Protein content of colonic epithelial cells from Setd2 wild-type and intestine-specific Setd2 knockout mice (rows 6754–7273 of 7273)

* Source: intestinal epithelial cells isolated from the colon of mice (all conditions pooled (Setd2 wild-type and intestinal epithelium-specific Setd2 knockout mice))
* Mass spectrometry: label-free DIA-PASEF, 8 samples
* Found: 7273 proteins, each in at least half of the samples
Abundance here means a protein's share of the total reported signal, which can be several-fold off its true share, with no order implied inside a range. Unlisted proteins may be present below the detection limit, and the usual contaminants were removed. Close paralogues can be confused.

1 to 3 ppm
gene,protein name
Aasdhppt,L-aminoadipate-semialdehyde dehydrogenase-phosphopantetheinyl transferase
Abhd3,Phospholipase ABHD3
Abo,Histo-blood group ABO system transferase
Adck2,Uncharacterized aarF domain-containing protein kinase 2
Adhfe1,"Hydroxyacid-oxoacid transhydrogenase, mitochondrial"
Aen,Apoptosis-enhancing nuclease
Agap3,"Arf-GAP with GTPase, ANK repeat and PH domain-containing protein 3"
Agt,Angiotensinogen
Aif1,Allograft inflammatory factor 1
Akap8l,A-kinase anchor protein 8-like
Akr1c18,Aldo-keto reductase family 1 member C18
Aldh3b1,Aldehyde dehydrogenase family 3 member B1
Ambra1,Activating molecule in BECN1-regulated autophagy protein 1
Ammecr1,Nuclear protein AMMECR1
Anln,Anillin
Ap5z1,AP-5 complex subunit zeta-1
Apol9a,Apol9a protein
Arhgap11a,Rho GTPase-activating protein 11A
Arhgef18,Rho guanine nucleotide exchange factor 18
Arhgef6,Rho guanine nucleotide exchange factor 6
Arid4b,AT-rich interactive domain-containing protein 4B
Arid5b,AT-rich interactive domain-containing protein 5B
Arl10,ADP-ribosylation factor-like protein 10
Arxes1/Arxes2,Adipocyte-related X-chromosome expressed sequence 1
Atad5,ATPase family AAA domain-containing protein 5
Atf7,Cyclic AMP-dependent transcription factor ATF-7
Atg4d,Cysteine protease ATG4D
Avil,Advillin
B4galt7,"Beta-1,4-galactosyltransferase 7"
Bag4,BAG family molecular chaperone regulator 4
Bcam,Basal cell adhesion molecule
Bcl2,Apoptosis regulator Bcl-2
Bcor,BCL-6 corepressor
Bcr,Breakpoint cluster region protein
Bend3,BEN domain-containing protein 3
Bgn,Biglycan
Bicral,BRD4-interacting chromatin-remodeling complex-associated protein-like
Blzf1,Golgin-45
Bmp3,Bone morphogenetic protein 3
Borcs8,BLOC-1-related complex subunit 8
Brat1,Integrator complex assembly factor BRAT1
Brf1,Transcription factor IIIB 90 kDa subunit
Bud13,BUD13 homolog
Cacna2d1,Voltage-dependent calcium channel subunit alpha-2/delta-1
Cadps2,Calcium-dependent secretion activator 2
Calb2,Calretinin
Camk1,Calcium/calmodulin-dependent protein kinase type 1
Carnmt1,Carnosine N-methyltransferase
Casp9,Caspase-9
Ccdc137,Coiled-coil domain-containing protein 137
Ccdc61,Centrosomal protein CCDC61
Ccdc71l,Coiled-coil domain containing 71 like
Ccnl1,Cyclin-L1
Cd55,"Complement decay-accelerating factor, GPI-anchored"
Cdc20,Cell division cycle protein 20 homolog
Cdh13,Cadherin-13
Cep350,Centrosome-associated protein 350
Cep41,Centrosomal protein of 41 kDa
Chmp7,Charged multivesicular body protein 7
Chtf18,Chromosome transmission fidelity protein 18 homolog
Churc1,Protein Churchill
Ciao3,Cytosolic iron-sulfur assembly component 3
Cic,Protein capicua homolog
Clcn4,H(+)/Cl(-) exchange transporter 4
Cpm,Carboxypeptidase M
Cradd,Death domain-containing protein CRADD
Cript,Cysteine-rich PDZ-binding protein
Crlf3,Cytokine receptor-like factor 3
Cstf2t,Cleavage stimulation factor subunit 2 tau variant
Cyb5d2,Neuferricin
Cybb,NADPH oxidase 2
Dcbld1,"Discoidin, CUB and LCCL domain-containing protein 1"
Dctpp1,dCTP pyrophosphatase 1
Ddx55,ATP-dependent RNA helicase DDX55
Dennd5b,DENN domain-containing protein 5B
Dennd6a,Protein DENND6A
Dgcr2,Integral membrane protein DGCR2/IDD
Dgkh,Diacylglycerol kinase eta
Dgkq,Diacylglycerol kinase theta
Dhps,Deoxyhypusine synthase
Dhx40,Probable ATP-dependent RNA helicase DHX40
Dis3l,DIS3-like exonuclease 1
Dlgap5,Disks large-associated protein 5
Dlk1,Protein delta homolog 1
Dnajb9,DnaJ homolog subfamily B member 9
Dnajc28,DnaJ homolog subfamily C member 28
Dok1,Docking protein 1
Dop1a,Protein DOP1A
Dph1,2-(3-amino-3-carboxypropyl)histidine synthase subunit 1
Dph5,Diphthine methyl ester synthase
Dusp12,Dual specificity protein phosphatase 12
Ecm1,Extracellular matrix protein 1
Eef1akmt2,EEF1A lysine methyltransferase 2
Elmo2,Engulfment and cell motility protein 2
Emsy,BRCA2-interacting transcriptional repressor EMSY
Epc1,Enhancer of polycomb homolog 1
Epg5,Ectopic P granules protein 5 homolog
Esco2,N-acetyltransferase ESCO2
F8a1,40-kDa huntingtin-associated protein
Faim,Fas apoptotic inhibitory molecule 1
Fam118b,Protein FAM118B
Fastkd3,"FAST kinase domain-containing protein 3, mitochondrial"
Fbxl4,F-box/LRR-repeat protein 4
Fbxo45,F-box/SPRY domain-containing protein 1
Fbxw9,F-box/WD repeat-containing protein 9
Fgfr1/Fgfr2,Fibroblast growth factor receptor 1
Fhip1a,FHF complex subunit HOOK-interacting protein 1A
Fig4,Polyphosphoinositide phosphatase
Filip1l,Filamin A-interacting protein 1-like
Foxo3,Forkhead box protein O3
Frs2,Fibroblast growth factor receptor substrate 2
Fscn1,Fascin
Fut11,GDP-fucose protein O-fucosyltransferase 4
Fut9,4-galactosyl-N-acetylglucosaminide 3-alpha-L-fucosyltransferase 9
Fzr1,Fizzy-related protein homolog
Gabpb2,GA-binding protein subunit beta-2
Gal3st2c,Galactose-3-O-sulfotransferase 2C
Gbp9,Guanylate-binding protein 9
Gemin8,Gem-associated protein 8
Ggt5,Glutathione hydrolase 5 proenzyme
Gins3,DNA replication complex GINS protein PSF3
Gins4,DNA replication complex GINS protein SLD5
Gja1,Gap junction alpha-1 protein
Gmeb1,Glucocorticoid modulatory element-binding protein 1
Gpm6a,Neuronal membrane glycoprotein M6-a
Gpn3,GPN-loop GTPase 3
Gstm6,Glutathione S-transferase Mu 6
Gucy1b1,Guanylate cyclase soluble subunit beta-1
Hdac10,Polyamine deacetylase HDAC10
Helb,DNA helicase B
Helz,Probable helicase with zinc finger domain
Hk3,Hexokinase-3
Hmces,Abasic site processing protein HMCES
Hsd11b1,11-beta-hydroxysteroid dehydrogenase 1
Hsd3b2,3 beta-hydroxysteroid dehydrogenase/Delta 5-->4-isomerase type 2
Hspbap1,HSPB1-associated protein 1
Ids,Iduronate 2-sulfatase
Idua,Alpha-L-iduronidase
Ifi211,Interferon-activable protein 211
Igf2bp1,Insulin-like growth factor 2 mRNA-binding protein 1
Ighv1-22,Immunoglobulin heavy variable 1-22
Ighv1-39,Immunoglobulin heavy variable 1-39
Ighv1-62-2,Immunoglobulin heavy variable 1-62-2
Ighv1-85,Immunoglobulin heavy variable 1-85
Ighv5-12,Immunoglobulin heavy variable 5-12
Ighv5-9,Immunoglobulin heavy variable 5-9
Igkv10-94,Immunoglobulin kappa variable 10-94
Igkv6-32,Immunoglobulin kappa variable 6-32
Igsf9,Protein turtle homolog A
Il16,Pro-interleukin-16
Il18bp,Interleukin-18-binding protein
Il6st,Interleukin-6 receptor subunit beta
Immp2l,Mitochondrial inner membrane protease subunit 2
Incenp,Inner centromere protein
Ing1,Inhibitor of growth protein 1
Ing4,Inhibitor of growth protein 4
Inip,SOSS complex subunit C
Inpp4a,Inositol polyphosphate-4-phosphatase type I A
Inpp5d,"Phosphatidylinositol 3,4,5-trisphosphate 5-phosphatase 1"
Ints6l,Integrator complex subunit 6-like
Ipmk,Inositol polyphosphate multikinase
Iqgap3,IQ motif containing GTPase activating protein 3
Itpkc,Inositol-trisphosphate 3-kinase C
Jade2,E3 ubiquitin-protein ligase Jade-2
Jmjd1c,Probable JmjC domain-containing histone demethylation protein 2C
Kbtbd2,Kelch repeat and BTB domain-containing protein 2
Kctd9,BTB/POZ domain-containing protein KCTD9
Kdelr2,ER lumen protein-retaining receptor 2
Kif15,Kinesin-like protein KIF15
Kif20b,Kinesin-like protein KIF20B
Kif22,Kinesin-like protein KIF22
Klhdc4,Kelch domain-containing protein 4
Klhdc7a,Kelch domain-containing protein 7A
Larp1b,La ribonucleoprotein 1B
Lbp,Lipopolysaccharide-binding protein
Lrrc31,
Ltbr,Tumor necrosis factor receptor superfamily member 3
Ly6g2,Lymphocyte antigen 6 family member G2
Mab21l4,Protein mab-21-like 4
Macroh2a2,Core histone macro-H2A.2
Malt1,Mucosa-associated lymphoid tissue lymphoma translocation protein 1 homolog
Map1b,Microtubule-associated protein 1B
Map2k5,Dual specificity mitogen-activated protein kinase kinase 5
Map4k4,Mitogen-activated protein kinase kinase kinase kinase 4
Map4k5,Mitogen-activated protein kinase kinase kinase kinase 5
Mbip,MAP3K12-binding inhibitory protein 1
Mbtd1,MBT domain-containing protein 1
Mcrs1,Microspherule protein 1
Mga,MAX gene-associated protein
Mical3,[F-actin]-monooxygenase MICAL3
Micall1,MICAL-like protein 1
Mid1,E3 ubiquitin-protein ligase Midline-1
Mlx,Max-like protein X
Mlxipl,Carbohydrate-responsive element-binding protein
Mmp15,Matrix metalloproteinase-15
Mospd3,Motile sperm domain-containing protein 3
Mppe1,Metallophosphoesterase 1
Mthfd2l,"Bifunctional methylenetetrahydrofolate dehydrogenase/cyclohydrolase 2, mitochondrial"
Mtmr7,Phosphatidylinositol-3-phosphate phosphatase MTMR7
Myo1f,Unconventional myosin-If
Myo9b,Unconventional myosin-IXb
Nags,"N-acetylglutamate synthase, mitochondrial"
Ncapd3,Condensin-2 complex subunit D3
Ncapg2,Condensin-2 complex subunit G2
Ncf1,Neutrophil cytosol factor 1
Ncf4,Neutrophil cytosol factor 4
Nckap1l,Nck-associated protein 1-like
Ncoa1,Nuclear receptor coactivator 1
Ncoa2,Nuclear receptor coactivator 2
Ncoa3,Nuclear receptor coactivator 3
Ndor1,NADPH-dependent diflavin oxidoreductase 1
Neu3,Sialidase-3
Neurl4,Neuralized-like protein 4
Nf2,Merlin
Nfatc2ip,NFATC2-interacting protein
Nhsl1,NHS-like protein 1
Nom1,Nucleolar MIF4G domain-containing protein 1
Nr3c2,Mineralocorticoid receptor
Nrde2,Nuclear exosome regulator NRDE2
Ntaq1,Protein N-terminal glutamine amidohydrolase
Oas1g,2'-5' oligoadenylate synthase
Orc5,Origin recognition complex subunit 5
Pacs2,Phosphofurin acidic cluster sorting protein 2
Pcsk1,Neuroendocrine convertase 1
Pcsk9,Proprotein convertase subtilisin/kexin type 9
Pdcd2l,Programmed cell death protein 2-like
Pdcl,Phosducin-like protein
Pde4d,"3',5'-cyclic-AMP phosphodiesterase 4D"
Pde8b,"High affinity cAMP-specific and IBMX-insensitive 3',5'-cyclic phosphodiesterase 8B"
Peak1,Inactive tyrosine-protein kinase PEAK1
Per1,Period circadian protein homolog 1
Pgcka1,PDCD10 and GCKIII kinases-associated protein 1
Phf1,PHD finger protein 1
Phospho2,Pyridoxal phosphate phosphatase PHOSPHO2
Pibf1,Progesterone immunomodulatory binding factor 1
Piezo1,Piezo-type mechanosensitive ion channel component 1
Pik3ca,"Phosphatidylinositol 4,5-bisphosphate 3-kinase catalytic subunit alpha isoform"
Pip4k2b,Phosphatidylinositol 5-phosphate 4-kinase type-2 beta
Pip5k1c,Phosphatidylinositol 4-phosphate 5-kinase type-1 gamma
Pla2g7,Platelet-activating factor acetylhydrolase
Plek,Pleckstrin
Plekhg6,Pleckstrin homology domain-containing family G member 6
Plekhm1,Pleckstrin homology domain-containing family M member 1
Plin4,Perilipin-4
Pnpla7,Patatin-like phospholipase domain-containing protein 7
Pole3,DNA polymerase epsilon subunit 3
Polr3d,DNA-directed RNA polymerase III subunit RPC4
Polr3e,DNA-directed RNA polymerase III subunit RPC5
Ppip5k1,Inositol hexakisphosphate and diphosphoinositol-pentakisphosphate kinase 1
Ppm1f,Protein phosphatase 1F
Ppp1r14d,Protein phosphatase 1 regulatory subunit 14D
Ppp4r3b,Serine/threonine-protein phosphatase 4 regulatory subunit 3B
Prc1,Protein regulator of cytokinesis 1
Prcc,Papillary Renal Cell carcinoma (Translocation-associated)
Prkab2,5'-AMP-activated protein kinase subunit beta-2
Prkar2b,cAMP-dependent protein kinase type II-beta regulatory subunit
Prkce,Protein kinase C epsilon type
Prmt9,Protein arginine N-methyltransferase 9
Prss23,Serine protease 23
Prss8,Prostasin
Psd3,PH and SEC7 domain-containing protein 3
Pygl,"Glycogen phosphorylase, liver form"
Pygo2,Pygopus 2
Q3U6N9,UPF0488 protein C8orf33 homolog
Q8C3W1,Uncharacterized protein C1orf198 homolog
Q8C5K5,Uncharacterized protein CXorf38 homolog
Q9CQ90,Uncharacterized protein C9orf85 homolog
Q9CRC3,UPF0235 protein C15orf40 homolog
Q9CWU4,UPF0690 protein C1orf52 homolog
R3hdm4,R3H domain-containing protein 4
Rab20,Ras-related protein Rab-20
Rabepk,Rab9 effector protein with kelch motifs
Racgap1,Rac GTPase-activating protein 1
Rapgef6,Rap guanine nucleotide exchange factor (GEF) 6
Rbsn,Rabenosyn-5
Rcn3,Reticulocalbin-3
Rdh1,Retinol dehydrogenase 1 (All trans)
Rel,Proto-oncogene c-Rel
Rex1bd,Required for excision 1-B domain-containing protein
Rffl,E3 ubiquitin-protein ligase rififylin
Rgl2,Ral guanine nucleotide dissociation stimulator-like 2
Rgs3,Regulator of G-protein signaling 3
Rhbdf1,Inactive rhomboid protein 1
Rhod,Rho-related GTP-binding protein RhoD
Rnf5,E3 ubiquitin-protein ligase RNF5
RO60,RNA-binding protein Ro60
Rsad2,S-adenosylmethionine-dependent nucleotide dehydratase RSAD2
Samd4b,Protein Smaug homolog 2
Sbf2,Myotubularin-related protein 13
Scg3,Secretogranin-3
Sdr42e1,Short-chain dehydrogenase/reductase family 42E member 1
Sec14l2,SEC14-like protein 2
Sema4d,Semaphorin-4D
Sema5a,Semaphorin-5A
Serpina3m,Serine protease inhibitor A3M
Setd2,Histone-lysine N-methyltransferase SETD2
Setdb1,Histone-lysine N-methyltransferase SETDB1
Shb,SH2 domain-containing adapter protein B
Sinhcaf,SIN3-HDAC complex-associated factor
Sirt3,NAD-dependent protein deacetylase sirtuin-3
Sirt6,NAD-dependent protein deacylase sirtuin-6
Skap2,Src kinase-associated phosphoprotein 2
Slbp,Histone RNA hairpin-binding protein
Slc16a5,Monocarboxylate transporter 6
Slc25a37,Mitoferrin-1
Slc30a4,Probable proton-coupled zinc antiporter SLC30A4
Slc38a1,Sodium-coupled neutral amino acid symporter 1
Slc39a14,Metal cation symporter ZIP14
Slc43a1,Large neutral amino acids transporter small subunit 3
Slfn5,Schlafen family member 5
Smarcad1,SWI/SNF-related matrix-associated actin-dependent regulator of chromatin subfamily A containing DEAD/H box 1
Smg5,Nonsense-mediated mRNA decay factor SMG5
Smg7,Nonsense-mediated mRNA decay factor SMG7
Snrnp35,U11/U12 small nuclear ribonucleoprotein 35 kDa protein
Sod3,Extracellular superoxide dismutase [Cu-Zn]
Sorbs3,Vinexin
Sorcs2,VPS10 domain-containing receptor SorCS2
Sos2,Son of sevenless homolog 2
Spag5,Sperm-associated antigen 5
Spg11,Spatacsin
Spon1,Spondin-1
Sppl2b,Signal peptide peptidase-like 2B
Sptssb,Serine palmitoyltransferase small subunit B
Srgap2,SLIT-ROBO Rho GTPase-activating protein 2
St3gal1,"CMP-N-acetylneuraminate-beta-galactosamide-alpha-2,3-sialyltransferase 1"
Stat5a,Signal transducer and activator of transcription 5A
Stk11,Serine/threonine-protein kinase STK11
Stn1,CST complex subunit STN1
Ston2,Stonin-2
Suv39h1,Histone-lysine N-methyltransferase SUV39H1
Suv39h2,Histone-lysine N-methyltransferase SUV39H2
Taf8,Transcription initiation factor TFIID subunit 8
Tafazzin,Tafazzin
Tasor2,Protein TASOR 2
Tbc1d7,TBC1 domain family member 7
Tbck,TBC domain-containing protein kinase-like protein
Tcf20,Transcription factor 20
Tead1,Transcriptional enhancer factor TEF-1
Tfap4,Activator protein 4
Tgfbrap1,Transforming growth factor-beta receptor-associated protein 1
Tigd2,Tigger transposable element-derived protein 2
Tinagl1,Tubulointerstitial nephritis antigen-like
Tlr1/Tlr6,Toll-like receptor 1
Tlr2,Toll-like receptor 2
Tmc6,Transmembrane channel-like protein 6
Tmem117,Transmembrane protein 117
Tmem128,Transmembrane protein 128
Tmem134,Transmembrane protein 134
Tmem164,Transmembrane protein 164
Tmem39b,Transmembrane protein 39B
Tmt1a3,Thiol methyltransferase 1A3
Tmub2,Transmembrane and ubiquitin-like domain-containing protein 2
Tnc,Tenascin
Tnfrsf10b,Tumor necrosis factor receptor superfamily member 10B
Tonsl,Tonsoku-like protein
Tp53bp2,Apoptosis-stimulating of p53 protein 2
Tpbg,Trophoblast glycoprotein
Trpm7,Transient receptor potential cation channel subfamily M member 7
Trub1,Pseudouridylate synthase TRUB1
Trub2,"Pseudouridylate synthase TRUB2, mitochondrial"
Tsc1,Hamartin
Ttc22,Tetratricopeptide repeat protein 22
Ttc33,Tetratricopeptide repeat protein 33
Twnk,Twinkle mtDNA helicase
Ubl7,Ubiquitin-like protein 7
Ubn1,Ubinuclein-1
Ugt2b37,UDP-glucuronosyltransferase
Upk1b,Uroplakin-1b
Urgcp,Up-regulator of cell proliferation
Urm1,Ubiquitin-related modifier 1
Usp53,Ubiquitin carboxyl-terminal hydrolase 53
Uvrag,UV radiation resistance-associated protein
Vangl2,Vang-like protein 2
Vill,Villin-like protein
Vma12,Vacuolar ATPase assembly protein VMA12
Vps37a,Vacuolar protein sorting-associated protein 37A
Wdr45b,WD repeat domain phosphoinositide-interacting protein 3
Wdr6,tRNA (34-2'-O)-methyltransferase regulator WDR6
Wdr81,WD repeat-containing protein 81
Wdsub1,"WD repeat, SAM and U-box domain-containing protein 1"
Whr1,Winged helix repair factor 1
Wnk2,Serine/threonine-protein kinase WNK2
Wrn,Bifunctional 3'-5' exonuclease/ATP-dependent helicase WRN
Xpr1,Solute carrier family 53 member 1
Zbtb1,Zinc finger and BTB domain-containing protein 1
Zbtb14,Zinc finger and BTB domain-containing protein 14
Zbtb44,Zinc finger and BTB domain-containing protein 44
Zc3h7a,Zinc finger CCCH type containing 7 A
Zfand5,AN1-type zinc finger protein 5
Zfp217,Zinc finger protein 217
Zfp36l2,mRNA decay activator protein ZFP36L2
Zfp62,Zinc finger protein 62
Zfyve16,Zinc finger FYVE domain-containing protein 16
Zfyve26,Zinc finger FYVE domain-containing protein 26
Zgpat,Zinc finger CCCH-type with G patch domain-containing protein
Zkscan3,Zinc finger protein with KRAB and SCAN domains 3
Znf276,Zinc finger protein 276
Znf280d,Zinc finger protein 280D
Znf318,Zinc finger protein 318
Znf48,Zinc finger protein 48
Znf513,Zinc finger protein 513
Znf652,Zinc finger protein 652
Znf655,Zinc finger protein 655
Znf672,Zinc finger protein 672
Znrf2,E3 ubiquitin-protein ligase ZNRF2
Zwilch,Protein zwilch homolog
Zzz3,ZZ-type zinc finger-containing protein 3

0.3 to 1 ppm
gene,protein
Abhd17a,Alpha/beta hydrolase domain-containing protein 17A
Adgra3,Adhesion G protein-coupled receptor A3
Adnp2,Activity-dependent neuroprotector homeobox protein 2
Aebp1,Adipocyte enhancer-binding protein 1
Akap12,A-kinase anchor protein 12
Amot,Angiomotin
Ap4b1,AP-4 complex subunit beta-1
Arhgap45,Rho GTPase-activating protein 45
Arhgef3,Rho guanine nucleotide exchange factor 3
Arhgef40,Rho guanine nucleotide exchange factor 40
Armc5,Armadillo repeat-containing protein 5
Arsk,Arylsulfatase K
Atg4a,Cysteine protease ATG4A
Brwd1,Bromodomain and WD repeat-containing protein 1
C1ra,Complement C1r-A subcomponent
Ccdc149,Coiled-coil domain containing 149
Cd276,CD276 antigen
Cdca2,Cell division cycle-associated protein 2
Cfi,Complement factor I
Col4a1,Collagen alpha-1(IV) chain
Cyct,"Cytochrome c, testis-specific"
Dbn1,Drebrin
Ddhd2,Triacylglycerol hydrolase DDHD2
Dhx57,Putative ATP-dependent RNA helicase DHX57
Dock2,Dedicator of cytokinesis protein 2
Dync2i2,Cytoplasmic dynein 2 intermediate chain 2
Edem1,ER degradation-enhancing alpha-mannosidase-like protein 1
Epha4,Ephrin type-A receptor 4
F2,Prothrombin
Fam111a,Serine protease FAM111A
Fam32a,Protein FAM32A
Fbln2,Fibulin-2
Fbxl15,F-box/LRR-repeat protein 15
Foxk2,Forkhead box protein K2
Foxo1,Forkhead box protein O1
Gch1,GTP cyclohydrolase 1
Gon4l,GON-4-like protein
Gpcpd1,Glycerophosphocholine phosphodiesterase GPCPD1
Gucy1a1,Guanylate cyclase soluble subunit alpha-1
Haus5,HAUS augmin-like complex subunit 5
Hbp1,HMG box-containing protein 1
Herc6,E3 ISG15--protein ligase Herc6
Herpud2,Homocysteine-responsive endoplasmic reticulum-resident ubiquitin-like domain member 2 protein
Ifrd1,Interferon-related developmental regulator 1
Ighmbp2,DNA-binding protein SMUBP-2
Ighv1-12,Immunoglobulin heavy variable V1-12
Itm2c,Integral membrane protein 2C
Junb,Transcription factor JunB
Katnb1,Katanin p80 WD40 repeat-containing subunit B1
Kctd17,Potassium channel tetramerisation domain containing 17
Kif23,Kinesin-like protein KIF23
Kmt2a,Histone-lysine N-methyltransferase 2A
Kntc1,Kinetochore-associated protein 1
Lgalsl,Galectin-related protein
Lmo4,LIM domain transcription factor LMO4
Lnx1,E3 ubiquitin-protein ligase LNX
Malrd1,MAM and LDL-receptor class A domain-containing protein 1
Map3k11,Mitogen-activated protein kinase kinase kinase 11
Mcc,Mutated in colorectal cancers
Mcrip1,Mapk-regulated corepressor-interacting protein 1
Mettl2,tRNA N(3)-cytidine methyltransferase METTL2
Mier3,Mesoderm induction early response protein 3
Mpzl3,Myelin protein zero-like protein 3
Mtx3,Metaxin
Nrip1,Nuclear receptor-interacting protein 1
Ofd1,Centriole and centriolar satellite protein OFD1
Pacc1,Proton-activated chloride channel
Palm,Paralemmin-1
Pan2,PAN2-PAN3 deadenylation complex catalytic subunit Pan2
Pdrg1,p53 and DNA damage-regulated protein 1
Phyhd1,Phytanoyl-CoA dioxygenase domain-containing protein 1
Pip4k2a,Phosphatidylinositol 5-phosphate 4-kinase type-2 alpha
Plekha1,Pleckstrin homology domain-containing family A member 1
Prmt7,Protein arginine N-methyltransferase 7
Proser1,Proline and serine-rich protein 1
Q5XFZ0,UPF0711 protein C18orf21 homolog
Rab11fip4,Rab11 family-interacting protein 4
Rad17,Cell cycle checkpoint protein RAD17
Rps6kb1,Ribosomal protein S6 kinase beta-1
Sbno2,Protein strawberry notch homolog 2
Scnn1b,Epithelial sodium channel subunit beta
Scrn3,Secernin-3
Sde2,Splicing regulator SDE2
Serpinf1,Pigment epithelium-derived factor
Setdb2,Histone-lysine N-methyltransferase SETDB2
Sfr1,Swi5-dependent recombination DNA repair protein 1 homolog
Sgsm1,Small G protein signaling modulator 1
Spn,Leukosialin
Ssx2ip,Afadin- and alpha-actinin-binding protein
St7,Suppressor of tumorigenicity 7 protein
Sulf2,Extracellular sulfatase Sulf-2
Surf2,Surfeit locus protein 2
Tbc1d14,TBC1 domain family member 14
Themis2,Protein THEMIS2
Timeless,Protein timeless homolog
Tnfrsf1b,Tumor necrosis factor receptor superfamily member 1B
Trip6,Thyroid receptor-interacting protein 6
Trit1,tRNA dimethylallyltransferase
Trpm6,Transient receptor potential cation channel subfamily M member 6
Ttf2,Transcription termination factor 2
Wdr24,GATOR2 complex protein WDR24
Zbtb2,Zinc finger and BTB domain containing 2
Zc3h12d,Probable ribonuclease ZC3H12D
Zer1,Protein zer-1 homolog
Zfyve9,Zinc finger FYVE domain-containing protein
Zmat3,Zinc finger matrin-type protein 3
Znf771,Zinc finger protein 771
Znf865,Zinc finger protein 865

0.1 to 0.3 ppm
gene,name
Ecd,Protein ecdysoneless homolog
Emilin1,EMILIN-1
Ripor1,Rho family-interacting cell polarization regulator 1
Strip2,Striatin-interacting proteins 2
Top1mt,"DNA topoisomerase I, mitochondrial"